Zinc finger FYVE domain-containing protein 21 (Zfyve21), Rattus norvegicus

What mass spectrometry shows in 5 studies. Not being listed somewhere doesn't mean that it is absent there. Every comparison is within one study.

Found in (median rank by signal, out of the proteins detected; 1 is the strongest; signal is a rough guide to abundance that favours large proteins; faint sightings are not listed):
spinal cord  rank 3900 of 6000 (2 studies, 3200 to 4700)
bone marrow mesenchymal stromal cells  rank 4800 of 7300 (1 study)

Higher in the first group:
3 days of differentiation vs undifferentiated myoblasts [membrane-enriched fraction of rat L6 myoblast cell line differentiated into myotubes]: 1.4× (n=3)
7-day myotubes vs undifferentiated myoblasts [membrane-enriched fraction of rat L6 myoblast cell line differentiated into myotubes]: 2.2× (n=3)

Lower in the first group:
NHE6 knockout vs wild type [hippocampus of 8.5-month-old male rats]: 1.5× (n=7)